**Decellularized heart extracellular matrix from aged versus young mice**

Hearts from 24-month-old and 2-month-old mice were decellularized with sodium deoxycholate and DNase I to produce matrix scaffolds. The scaffolds were compared by mass spectrometry with isobaric tandem mass tags. The study asks how the composition of the cardiac matrix changes with age, since matrix remodelling contributes to age-related heart dysfunction.

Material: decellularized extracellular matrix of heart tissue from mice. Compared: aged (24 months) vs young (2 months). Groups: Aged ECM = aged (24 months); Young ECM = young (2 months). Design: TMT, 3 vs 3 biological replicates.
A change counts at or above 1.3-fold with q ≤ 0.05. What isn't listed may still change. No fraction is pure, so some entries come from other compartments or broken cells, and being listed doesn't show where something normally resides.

Of 2622 proteins compared, 54 were higher and 7 lower in “Aged ECM” than in “Young ECM”.

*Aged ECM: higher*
  Pm20d2 [A3KG59] — 3.4-fold, 3/3 agree, q=0.004
  Bdh1 [Q80XN0] — 3.1-fold, 3/3 agree, q=0.005
  Ighm [P01872] — 2.9-fold, 3/3 agree, q=0.02
  Ambp [Q07456] — 2.8-fold, 3/3 agree, q=0.004
  Ighg [P01863] — 2.7-fold, 3/3 agree, q=0.001
  Myh7 [Q91Z83] — 2.5-fold, 3/3 agree, q=0.005
  Col6a1 [Q04857] — 2.4-fold, 3/3 agree, q=0.01
  Col6a2 [Q02788] — 2.3-fold, 3/3 agree, q=0.01
  H1-4 [P43274] — 2.1-fold, 3/3 agree, q=0.02
  Igkc [P01837] — 2.1-fold, 3/3 agree, q=0.04
  Lama2 [Q60675] — 2.1-fold, 3/3 agree, q=0.01
  Col6a6 [Q8C6K9] — 2-fold, 3/3 agree, q=0.01
  Mgst1 [Q91VS7] — 1.9-fold, 3/3 agree, q=0.01
  Itih4 [A6X935] — 1.9-fold, 3/3 agree, q=0.01
  Lamc1 [P02468] — 1.9-fold, 3/3 agree, q=0.02
  C4b [P01029] — 1.9-fold, 3/3 agree, q=0.03
  Lamb2 [Q61292] — 1.9-fold, 3/3 agree, q=0.02
  Myot [Q9JIF9] — 1.9-fold, 3/3 agree, q=0.01
  Ppip5k1 [A2ARP1] — 1.8-fold, 3/3 agree, q=0.04
  Dld [O08749] — 1.8-fold, 3/3 agree, q=0.03
  Retn [Q99P87] — 1.8-fold, 3/3 agree, q=0.02
  Tk2 [Q9R088] — 1.8-fold, 3/3 agree, q=0.02
  Nid1 [P10493] — 1.8-fold, 3/3 agree, q=0.04
  Itih1 [Q61702] — 1.8-fold, 3/3 agree, q=0.02
  Ighg2b [P01867] — 1.8-fold, 3/3 agree, q=0.02
  Maob [Q8BW75] — 1.7-fold, 3/3 agree, q=0.01
  Mbl1 [P39039] — 1.7-fold, 3/3 agree, q=0.01
  Ctsf [Q9R013] — 1.7-fold, 3/3 agree, q=0.01
  Cfh [P06909] — 1.7-fold, 3/3 agree, q=0.01
  Clu [Q06890] — 1.6-fold, 3/3 agree, q=0.01
  Lgals3 [P16110] — 1.6-fold, 3/3 agree, q=0.01
  Hrg [Q9ESB3] — 1.6-fold, 3/3 agree, q=0.02
  Sdcbp [O08992] — 1.6-fold, 3/3 agree, q=0.02
  Sord [Q64442] — 1.6-fold, 3/3 agree, q=0.03
  Itih3 [Q61704] — 1.6-fold, 3/3 agree, q=0.01
  Vwa1 [Q8R2Z5] — 1.6-fold, 3/3 agree, q=0.02
  Kng1 [O08677] — 1.6-fold, 3/3 agree, q=0.05
  Vcan [Q62059] — 1.6-fold, 3/3 agree, q=0.03
  Lama5 [Q61001] — 1.5-fold, 3/3 agree, q=0.04
  Vtn [P29788] — 1.5-fold, 3/3 agree, q=0.03
  Lamb1 [P02469] — 1.5-fold, 3/3 agree, q=0.05
  Tpp1 [O89023] — 1.5-fold, 3/3 agree, q=0.02
  Isoc2a [P85094] — 1.5-fold, 3/3 agree, q=0.04
  Ptges3 [Q9R0Q7] — 1.4-fold, 3/3 agree, q=0.04
  C3 [P01027] — 1.4-fold, 3/3 agree, q=0.04
  Pacsin3 [Q99JB8] — 1.4-fold, 3/3 agree, q=0.04
  Htatip2 [Q9Z2G9] — 1.4-fold, 3/3 agree, q=0.03
  Hmcn2 [A2AJ76] — 1.4-fold, 3/3 agree, q=0.03
  Gja1 [P23242] — 1.4-fold, 3/3 agree, q=0.04
  C9 [P06683] — 1.4-fold, 3/3 agree, q=0.04
  Ctsd [P18242] — 1.4-fold, 3/3 agree, q=0.04
  Tinagl1 [Q99JR5] — 1.4-fold, 3/3 agree, q=0.04
  Prxl2a [Q9CYH2] — 1.4-fold, 3/3 agree, q=0.04
  Bgn [P28653] — 1.3-fold, 3/3 agree, q=0.04

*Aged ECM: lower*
  Aldh1b1 [Q9CZS1] — 2.3-fold, 3/3 agree, q=0.01
  Mrpl35 [Q9CQL6] — 1.7-fold, 3/3 agree, q=0.02
  H1-1 [P43275] — 1.7-fold, 3/3 agree, q=0.01
  Tfrc [Q62351] — 1.6-fold, 3/3 agree, q=0.01
  Sntb1 [Q99L88] — 1.4-fold, 3/3 agree, q=0.02
  Tmlhe [Q91ZE0] — 1.4-fold, 3/3 agree, q=0.04
  Mrpl20 [Q9CQL4] — 1.3-fold, 3/3 agree, q=0.04

In aged hearts, collagen VI chains, basement-membrane laminins and nidogen-1 are higher, as are the beta myosin heavy chain Myh7, immunoglobulins, complement proteins and inter-alpha-trypsin inhibitor heavy chains. The immunoglobulins and other plasma proteins may partly reflect blood or serum proteins retained in the scaffold rather than matrix made by heart cells. Because decellularization was incomplete, changes in mitochondrial and other cellular proteins describe residual cell material rather than the matrix itself.